== Daphnia magna APZ42_015459 Spermidine synthase ==

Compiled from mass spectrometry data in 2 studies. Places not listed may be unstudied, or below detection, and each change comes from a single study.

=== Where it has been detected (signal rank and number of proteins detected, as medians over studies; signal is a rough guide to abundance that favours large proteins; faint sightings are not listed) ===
• whole body: no. 470 of 4400 (1 study)
• gut: no. 560 of 5000 (1 study)
• whole organism: no. 780 of 2300 (1 study)